# Negative-mode metabolite profile of serum from adult male mice born to and raised on control diet

Serum was collected from adult male C57BL/6 mice whose mothers ate a control diet during pregnancy and lactation and who stayed on control diet after weaning. These animals are the baseline of a maternal obesity model, which asks how a mother's high-fat diet programs the offspring's liver macrophages (Kupffer cells) and predisposes them to fatty liver. The serum was profiled by untargeted reversed-phase LC-MS/MS in negative ion mode, which mainly captures free fatty acids, bile acids, lysophospholipids and sulfated or glucuronidated small molecules.

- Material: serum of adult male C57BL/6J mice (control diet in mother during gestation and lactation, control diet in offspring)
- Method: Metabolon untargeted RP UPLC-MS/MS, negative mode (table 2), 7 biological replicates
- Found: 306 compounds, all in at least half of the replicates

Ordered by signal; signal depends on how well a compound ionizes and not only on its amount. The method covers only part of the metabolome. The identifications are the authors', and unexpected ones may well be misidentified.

- Oleic acid or Vaccenic acid
- Palmitic acid
- Stearic acid
- Linoleic acid
- Palmitoleic acid
- Arachidonic acid
- Methyl 4-hydroxybenzoate sulfate
- DHA
- 12-HETE
- Citric acid
- Tauromuricholic acid
- Taurocholic acid
- Sulfate (tentative)
- Cholic acid
- LPC 16:0 (tentative)
- FA 18:3
- Myristic acid
- FA 20:1
- Phenol sulfate
- LPE 22:6 (tentative)
- FA 20:3
- beta-Muricholic acid
- LPC 20:3 (tentative)
- Palmitamide
- FA 22:5
- Indoxyl sulfate
- LPI 20:4 (tentative)
- FA 17:0
- Malic acid
- MG 18:1
- FA 20:2
- FA 22:4
- FA 20:0
- Uric acid
- Deoxycholic acid
- Pantothenic acid
- 1,5-Anhydroglucitol
- MG 18:2
- 13-HODE or 9-HODE
- FA 17:1
- 2-Hydroxypalmitic acid
- Mead acid
- Aconitic acid
- Uridine
- p-Cresol sulfate
- LPG 18:2 (tentative)
- 3-(4-Hydroxyphenyl)lactic acid
- Indolelactic acid
- Pentadecanoic acid
- Chenodeoxycholic acid
- EPA
- 7-Ketodeoxycholic acid
- 2-Hydroxystearic acid
- Nonadecanoic acid
- Oxalic acid
- LPI 18:0
- 4-Hydroxyhippuric acid
- 14-HDoHE or 17-HDoHE
- FA 19:1
- LPG 18:1 (tentative)
- Methyl vanillate sulfate
- Histidine
- Taurodeoxycholic acid
- FA 22:1
- Taurochenodeoxycholic acid
- FA 24:6
- Glycerol
- Thymidine
- Corticosterone
- N-Acetyl-2-aminooctanoic acid (tentative)
- Azelaic acid
- FA 12:0
- 12-HEPE
- N-Acetylphenylalanine
- Tauroursodeoxycholic acid
- FA 14:1
- LPI 18:2 (tentative)
- 3-Methyl-2-oxopentanoic acid
- LPE 20:3 (tentative)
- FA 16:2
- Pyroglutamic acid
- LPA 18:2 (tentative)
- LPE 18:0 (tentative)
- N-Acetyltryptophan
- 16-Hydroxypalmitic acid
- 2-Hydroxyoleic acid
- Butyric acid or Isobutyric acid
- FA 14:2 (tentative)
- MG 16:0
- 3-Hydroxystearic acid
- S-Sulfocysteine
- LPG 16:0 (tentative)
- Oleoyl ethanolamide
- p-Cresol glucuronide (tentative)
- N-Acetylleucine
- Enterolactone sulfate
- 4-Methyl-2-oxopentanoic acid
- Stearidonic acid
- LPC 20:5 (tentative)
- 4-Pyridoxic acid
- 12,13-DiHOME
- alpha-Muricholic acid
- Palmitoyl ethanolamide
- N-Acetyltyrosine
- LPI 16:0
- 3-Methyl-2-oxobutanoic acid
- N-Acetylmethionine
- FA 19:0
- LPA 20:4
- Hexanoylglycine
- LPI 18:1
- 3-Hydroxyoleic acid (tentative)
- Pseudouridine
- FA 15:0
- Octadecanedioic acid
- 3-Hydroxyhexadecanoic acid
- 4-Hydroxyphenylacetic acid sulfate
- Octadecenedioic acid
- Ursodeoxycholic acid
- LPC 16:1 (tentative)
- FA 22:3 (tentative)
- 12-HHTrE
- 2-Hydroxysebacic acid
- N-Oleoyltaurine
- N-Formylmethionine
- MG 16:1 (tentative)
- FA 22:3
- LPG 18:0
- N-Acetyltaurine
- 4-Methylcatechol sulfate
- Hippuric acid
- N-Palmitoyltaurine
- Catechol sulfate
- FA 22:2
- 9,10-DiHOME
- Hexadecanedioic acid
- 4-Hydroxyphenylpyruvic acid
- N-Linoleoyltaurine (tentative)
- 5,6-Dihydrouridine
- Benzoic acid
- 3-Hydroxydecanoic acid
- Linoleoyl ethanolamide
- cis-3,4-Methyleneheptanoylglycine
- FA 10:0
- Citronellic acid
- Taurohyodeoxycholic acid
- 18-Methylnonadecanoic acid
- N1-Methyl-2-pyridone-5-carboxamide
- 7alpha-Hydroxy-3-oxo-4-cholestenoic acid
- 3-Indoleglyoxylic acid
- Dodecanedioic acid
- Ursocholic acid
- Isovaleric acid
- 3-Dehydrocholic acid
- Phenol glucuronide
- 3-Hydroxydodecanoic acid
- LPE 20:5 (tentative)
- MG 20:4
- Indoleacetic acid
- Sebacic acid
- FA 6:0
- LPE O-16:0 (tentative)
- Octadecadienedioic acid (tentative)
- N-Stearoyltaurine
- Undecanedioic acid
- Indole-3-carboxaldehyde
- gamma-Glutamyltyrosine
- 3-Hydroxypropylmercapturic acid
- Indoxyl glucuronide
- 2'-Deoxyuridine
- LPI 18:0 (tentative)
- N-Acetylisoleucine
- Tetradecanedioic acid
- Kynurenic acid
- Phenyllactic acid
- N-Acetylthreonine
- N-Acetylkynurenine
- FA 16:1;DC (tentative)
- Isocaproylglycine
- Hyodeoxycholic acid
- LPA 16:0
- Tetradecadienedioic acid (tentative)
- Thromboxane B2
- 2-Methylcitric acid or Homocitric acid
- FA 11:1
- Tartronic acid
- 2-Hydroxy-3-methylvaleric acid
- 2,3-Dihydroxy-5-methylthio-4-pentenoic acid (tentative)
- Hyocholic acid
- MG 20:3
- FA 20:1;DC (tentative)
- 2-Hydroxyisocaproic acid
- Suberic acid
- FA 12:1
- 3-Hydroxyisovaleric acid
- Valerylglycine
- Eicosanedioic acid
- FA 8:0
- 6beta-Hydroxylithocholic acid
- Indoleacetylglycine
- Butyrylglycine
- N-Palmitoleoyltaurine (tentative)
- N2,N6-Diacetyllysine
- MG 22:6
- 2-Hydroxydecanoic acid
- 2-Hydroxyarachidic acid (tentative)
- 4-Methylhexanoylglycine
- Nonadecanedioic acid
- N6-Acetyllysine
- Sedoheptulose 7-phosphate
- 5-Methyluridine
- Valeric acid
- Thyroxine
- 3-Hydroxyoctanoic acid
- LPI 16:1 (tentative)
- 6-Hydroxyindole sulfate
- 2-Amino-p-cresol sulfate
- 5-HETE
- 2'-O-Methyluridine
- 4-Ethylphenyl sulfate
- 4-Ethylcatechol sulfate
- 2-Hydroxybehenic acid
- LPS 18:2 (tentative)
- FA 7:0
- N-Acetylvaline
- Indoleacrylic acid
- cis-Urocanic acid
- LPS 18:0 (tentative)
- Glycocholic acid
- N-Acetylcitrulline
- 2-Hydroxyoctanoic acid
- N-Formylphenylalanine
- 4-Hydroxycinnamic acid
- 2-Hydroxylauric acid
- 3beta-Hydroxy-5-cholestenoic acid
- Riboflavin
- Phenylacetyltaurine
- LPA 18:0
- Glycomuricholic acid (tentative)
- 3-Hydroxy-2-ethylpropionic acid
- N2,N5-Diacetylornithine
- FA 12:1;DC (tentative)
- LPS 16:0 (tentative)
- Ethyl glucuronide
- Tyrosine O-sulfate
- alpha-CEHC
- N-Octanoylglycine
- Daidzein sulfate
- N-Palmitoylglycine
- C-Glycosyltryptophan
- Equol sulfate
- Docosanedioic acid
- 2,8-Quinolinediol sulfate
- Heptadecanedioic acid
- 3-Hydroxyhexanoic acid
- 5-Hydroxyindoleacetic acid
- N6-Carbamoylthreonyladenosine
- 3-Methylhistidine
- FA 12:2 (tentative)
- N-Stearoylserine (tentative)
- 3-(3-Hydroxyphenyl)propionic acid sulfate
- N-delta-Acetylornithine
- Xanthosine
- 3-Hydroxydodecanedioic acid (tentative)
- 5-Hydroxyhexanoic acid
- 5,6-Dihydrouracil
- N6-Succinyladenosine
- 3-(4-Hydroxyphenyl)propionic acid
- 4-Hydroxyphenylacetic acid
- Phenylpyruvic acid
- N-Oleoylserine
- Phenylacetic acid
- 2-Methylbutyrylglycine
- FAD
- Inosine
- Thymine
- 8-Hydroxyoctanoic acid
- alpha-CEHC glucuronide (tentative)
- 3-Hydroxypyridine sulfate
- 3-Hydroxyoctanoylglycine
- Biopterin
- 3-Phenylpropanoic acid
- Dihydroferulic acid
- Indole-3-carboxylic acid
- Propionylglycine
- 2-Aminophenol sulfate
- Homovanillic acid sulfate
- S-Methylglutathione
- Isobutyrylglycine
- Hexanoyltaurine
- S-Adenosylhomocysteine
- FA 10:1
- 6-Oxopiperidine-2-carboxylic acid
- Hydroxyundecanedioic acid (tentative)
- trans-2-Hexenoylglycine
- Thymol sulfate
- Phenylacetylglutamine
- Picolinoylglycine
- o-Cresol sulfate
- Heptanoylglycine
- 4-Methylbenzenesulfonic acid
- Vanilloylglycine
- 1-Methyl-5-imidazolelactic acid
- Dihydrobiopterin
- 4-Acetylphenol sulfate
- 4-Allylphenol sulfate

Long-chain free fatty acids lead the list, chiefly palmitic, oleic/vaccenic, stearic and linoleic acids, with arachidonic acid and DHA further down, as expected for the serum non-esterified fatty acid pool. Taurine-conjugated muricholic and cholic acids are among the most prominent bile acids, a pattern typical of mice. Many sulfated phenols and indoles, such as phenol sulfate, indoxyl sulfate and p-cresol sulfate, come from gut microbial metabolism of dietary aromatic compounds.